# PA14_64610 Putative fatty acid desaturase, Pseudomonas aeruginosa

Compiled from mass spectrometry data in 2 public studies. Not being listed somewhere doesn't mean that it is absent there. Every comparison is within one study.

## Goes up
• nutrient-replete growth vs 48 h nitrogen starvation [Pseudomonas aeruginosa UCBPP-PA14 cells in MOPS minimal medium]: quantified only in Nutrient replete (n=4)

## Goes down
• 6 h vs 1 h of growth [Pseudomonas aeruginosa PA14 liquid cultures]: 1.8x (n=4)
• 10 h vs 1 h of growth [Pseudomonas aeruginosa PA14 liquid cultures]: 1.9x (n=4)